Title: Polar metabolites in human K562 cells after one day in low-folate medium

Human K562 erythroleukaemia cells were moved into medium with 100 nM folic acid for one day and compared with cells kept in 2,000 nM folic acid. All cultures were harvested together. De novo purine synthesis needs 10-formyl-tetrahydrofolate at two steps, which formylate glycineamide ribonucleotide (GAR) and AICAR.

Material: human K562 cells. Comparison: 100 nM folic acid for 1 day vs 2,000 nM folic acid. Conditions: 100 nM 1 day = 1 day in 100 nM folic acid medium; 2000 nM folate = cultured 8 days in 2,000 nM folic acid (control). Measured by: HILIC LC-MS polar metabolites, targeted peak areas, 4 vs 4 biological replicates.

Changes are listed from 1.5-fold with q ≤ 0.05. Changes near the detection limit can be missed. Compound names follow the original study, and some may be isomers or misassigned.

Of 113 compounds tested, 2 were higher and 2 lower in “100 nM 1 day” than in “2000 nM folate”.

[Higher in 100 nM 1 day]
name,factor,q
AICAR,3-fold,9e-07
Glycineamide ribonucleotide,2.2-fold,2e-05

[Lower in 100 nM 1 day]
compound,factor,q
NADP+,2-fold,0.01
Lactic acid,1.6-fold,0.01

The two metabolites that rise, AICAR and GAR, are the substrates of the two folate-dependent transformylase steps of purine synthesis. This points to an early block in purine synthesis after only a modest cut in folate supply.